## Zea mays LOX1.1_1 – Lipoxygenase [A0A3L6FC01]

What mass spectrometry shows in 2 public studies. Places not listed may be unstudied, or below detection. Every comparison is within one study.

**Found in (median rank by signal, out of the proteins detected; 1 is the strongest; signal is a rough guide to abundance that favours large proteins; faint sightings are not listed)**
- root	#2700 of 5200 (1 study)

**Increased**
- callus induced in culture from immature zygotic embryos of maize Tuxpeño VS-535 vs immature zygotic embryos of maize Tuxpeño VS-535 | callus induced from immature embryo (one month) vs immature embryo | quantified only in Callus from immature (n=3)
- callus induced in culture from mature zygotic embryos of maize Tuxpeño VS-535 vs mature zygotic embryos of maize Tuxpeño VS-535 | callus induced from mature embryo (one month) vs mature embryo | quantified only in Callus from mature (n=3)